**C4B63_8g485 Glutathione peroxidase in Trypanosoma cruzi [A0A2V2VWA8]**

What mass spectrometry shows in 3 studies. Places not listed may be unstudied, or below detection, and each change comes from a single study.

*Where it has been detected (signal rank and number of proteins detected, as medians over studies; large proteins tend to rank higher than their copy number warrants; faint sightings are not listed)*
• cultured cells (Trypanosoma cruzi with Rattus norvegicus)	rank 82 of 3100 (1 study)
• cultured cells	rank 170 of 3200 (1 study)
• trypomastigotes	rank 270 of 2300 (1 study)

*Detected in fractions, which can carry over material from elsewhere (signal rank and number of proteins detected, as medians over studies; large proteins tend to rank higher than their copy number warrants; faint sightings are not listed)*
• cultured cells, soluble fraction	rank 230 of 2000 (1 study)

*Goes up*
• metacyclic trypomastigotes vs epimastigotes [Trypanosoma cruzi Sylvio X10 metacyclic trypomastigotes purified from culture vs Trypanosoma cruzi Sylvio X10 epimastigotes from axenic culture]: 1.4× (n=4)
• amastigotes vs epimastigotes [Trypanosoma cruzi Sylvio X10 amastigotes purified from infected H9-C2 cardiomyocyte cultures vs Trypanosoma cruzi Sylvio X10 epimastigotes from axenic culture]: 1.6× (n=4)

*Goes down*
• cell-derived trypomastigotes vs epimastigotes [Trypanosoma cruzi Sylvio X10 cell culture-derived trypomastigotes from infected H9-C2 cardiomyocyte cultures vs Trypanosoma cruzi Sylvio X10 epimastigotes from axenic culture]: 1.8× (n=4)